**folD (Bifunctional protein FolD), Pseudomonas aeruginosa**

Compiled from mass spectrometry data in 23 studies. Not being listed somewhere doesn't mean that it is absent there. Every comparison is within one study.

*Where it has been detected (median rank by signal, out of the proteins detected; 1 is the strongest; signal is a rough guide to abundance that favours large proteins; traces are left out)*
  cultured cells (Pseudomonas aeruginosa with Pseudomonas phage phiKZ) | no. 380 of 3000 (2 studies, 260 to 490)
  intracellular in epithelial cells (Pseudomonas aeruginosa with Homo sapiens) | no. 830 of 4200 (1 study)
  cultured cells | no. 670 of 2700 (18 studies, middle half 550 to 930)
  cultured cells (Pseudomonas aeruginosa with Pseudomonas phage WCHPA-P1) | no. 940 of 3400 (1 study)
  pellicle biofilm | no. 690 of 1800 (1 study)

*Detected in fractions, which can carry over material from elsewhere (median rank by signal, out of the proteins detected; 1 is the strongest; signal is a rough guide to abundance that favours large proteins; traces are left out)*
  cultured cells, soluble fraction | no. 380 of 2200 (1 study)
  cultured cells, membranes | no. 930 of 3600 (1 study)

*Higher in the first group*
  nutrient-replete growth vs 48 h nitrogen starvation — Pseudomonas aeruginosa UCBPP-PA14 cells in MOPS minimal medium — 1.8x (n=4)

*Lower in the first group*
  carbenicillin (4 h) vs untreated 4 h control — Pseudomonas aeruginosa clinical isolate LESB58 grown in cation-adjusted Mueller-Hinton broth — 1.7x (n=4)
  10 h vs 1 h of growth — Pseudomonas aeruginosa PA14 liquid cultures — 1.8x (n=4)